Retbindin (RTBDN), Homo sapiens [Q9BSG5]

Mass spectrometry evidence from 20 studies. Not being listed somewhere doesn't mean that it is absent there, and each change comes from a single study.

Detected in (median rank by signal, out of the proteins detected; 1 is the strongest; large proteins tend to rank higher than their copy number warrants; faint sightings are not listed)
• vitreous humor [#160 of 600 (4 studies, 78 to 270)]
• aqueous humor [#260 of 700 (7 studies, 78 to 410)]
• lens capsule [#260 of 680 (2 studies, 210 to 300)]
• cerebrospinal fluid [#810 of 1300 (6 studies, 640 to 930)]
• anterior lens capsule [#3300 of 5500 (1 study)]

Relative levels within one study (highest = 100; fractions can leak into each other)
• NCI-H23 cells culture medium 100, NCI-H1975 cells culture medium 59

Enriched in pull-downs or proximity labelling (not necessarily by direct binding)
• human cerebrospinal fluid peptides in the flow-through of mixed-mode anion exchange glycopeptide enrichment | nanoparticle set A enrichment vs no nanoparticles | 7.1× (n=2)